TIM54 (Mitochondrial import inner membrane translocase subunit TIM54), Saccharomyces cerevisiae

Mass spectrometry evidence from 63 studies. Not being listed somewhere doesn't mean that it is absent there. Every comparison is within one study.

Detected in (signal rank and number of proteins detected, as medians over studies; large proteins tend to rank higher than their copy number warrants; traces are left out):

cultured cells | rank 1800 of 3700 (46 studies, middle half 1500 to 2000)

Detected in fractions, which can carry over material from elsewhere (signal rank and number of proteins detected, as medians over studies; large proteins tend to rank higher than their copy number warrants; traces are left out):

cultured cells, mitochondria | rank 400 of 2600 (7 studies, 120 to 990)
cultured cells, vacuoles | rank 410 of 2100 (1 study)
cultured cells, carbonate-washed membranes | rank 540 of 2900 (1 study)
cultured cells, nucleus | rank 590 of 3400 (2 studies, 530 to 660)
cultured cells, vacuolar membrane | rank 600 of 2600 (1 study)
cultured cells, ER membranes, Rtn1 immunoisolation | rank 680 of 2300 (1 study)
cultured cells, 3,000 g pellet | rank 950 of 3900 (1 study)
cultured cells, insoluble fraction | rank 890 of 3200 (1 study)
cultured cells, 1,000 g pellet | rank 1000 of 3900 (1 study)

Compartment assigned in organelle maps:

mitochondrion | yeast cells

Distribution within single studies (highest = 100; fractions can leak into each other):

fractions of cultured cells: carbonate-washed membranes 100, ER membranes, Rtn1 immunoisolation 87, crude membranes 40, whole 28
fractions of cultured cells: 3,000 g pellet 100, 1,000 g pellet 81, 6,000 g pellet 24

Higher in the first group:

Saccharomyces cerevisiae BY4741 yeast cells; spe1 deletion vs wild type, both under 6 h nitrogen starvation: 1.6x (n=4)
Saccharomyces cerevisiae cells; ethanol vs glucose as carbon source, wild type: 1.5x (n=4)

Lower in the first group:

Saccharomyces cerevisiae chemostat cultures at dilution rate 0.2 per hour; nitrogen limitation (C/N 30) vs carbon limitation: 1.5x (n=2)
Saccharomyces cerevisiae chemostat cultures at dilution rate 0.2 per hour; nitrogen limitation (C/N 50) vs carbon limitation: 1.8x (n=2)
Saccharomyces cerevisiae chemostat cultures at dilution rate 0.2 per hour; nitrogen limitation (C/N 115) vs carbon limitation: 2x (n=2)
Saccharomyces cerevisiae cells grown in synthetic complete glucose medium; ups1Δ vs wild type: 1.6x (n=4)
clarified lysate of Saccharomyces cerevisiae BY4742 cells from log-phase culture; desiccated and rehydrated soluble fraction vs total lysate: 4.6x (n=3)

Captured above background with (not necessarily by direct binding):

Protein A affinity purifications from Saccharomyces cerevisiae mitochondria; Mic60-PA pull-down vs untagged wild-type control: 3.6x (n=4)
Psd1-His containing complexes from mitochondria of Saccharomyces cerevisiae; Psd1-His vs untagged wild type: 48x (n=4)
streptavidin pull-downs of biotinylated proteins from isolated mitochondria of Saccharomyces cerevisiae; intermembrane space APEX vs no APEX, wild type: quantified only in WT IMS-APEX (n=4)
anti-HA immunoprecipitates from isolated mitochondria of Saccharomyces cerevisiae; Aim11-HA pull-down vs empty vector: quantified only in Aim11-HA (n=2)

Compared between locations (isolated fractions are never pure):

Saccharomyces cerevisiae cells expressing Elo3 bait grown in SCD complete medium; Elo3-isolated ER membranes vs whole cell lysate: 5.4x higher (n=3)
Saccharomyces cerevisiae cells expressing Rtn1 bait grown in SCD complete medium; Rtn1-isolated ER membranes vs whole cell lysate: 4.9x higher (n=3)

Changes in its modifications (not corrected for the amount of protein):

S290 phosphorylation (P47045): Saccharomyces cerevisiae wild-type cells grown in synthetic dextrose complete medium; nitrogen starvation vs exponential growth, wild type: 3.5x lower (n=6)